S-Methylglutathione

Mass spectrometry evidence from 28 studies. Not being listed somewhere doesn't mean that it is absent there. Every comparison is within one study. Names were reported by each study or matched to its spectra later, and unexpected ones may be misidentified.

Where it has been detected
- blood plasma (Mus musculus); 4 studies
- blood serum (Mus musculus); 3 studies
- liver (Mus musculus); 2 studies
- right ventricle (Rattus norvegicus); 2 studies
- whole animal (Caenorhabditis elegans); 1 study
- mother bulb (Corydalis yanhusuo); 1 study
- son bulb (Corydalis yanhusuo); 1 study
- fruit (Eriobotrya japonica); 1 study
- latex (Hevea brasiliensis); 1 study
- liver (Homo sapiens); 1 study
- red blood cells (Homo sapiens); 1 study
- IMR-90 cells (Homo sapiens); 1 study
- lung (Mus musculus); 1 study
- blood plasma (Mus musculus with Plasmodium chabaudi); 1 study
- spleen B cells (Mus musculus); 1 study
- heart (Mus musculus); 1 study
- colon mucosa (Mus musculus); 1 study
- red blood cells (Mus musculus); 1 study
- fruit (Phoenix dactylifera); 1 study
- infected red blood cells (Plasmodium falciparum with Homo sapiens); 1 study
- liver (Rattus norvegicus); 1 study
- hippocampus (Rattus norvegicus); 1 study
- blood plasma (Rattus norvegicus); 1 study

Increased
- monocrotaline with vehicle vs control, in right ventricular free wall of adult male rats: 1.5x (n=10)

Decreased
- night (ZT17) vs day (ZT5) in db/m mice, in EDTA blood plasma of 10-month-old male db/m mice: 3.7x (n=3)
- Prdx2 knockout vs wild type, biotin-labelled cells at 15 days, in red blood cells of adult male C57BL/6 mice: 1.6x (n=4)
- SC144 vs vehicle, both in monocrotaline rats, in right ventricular free wall of adult male rats: 1.8x (n=10)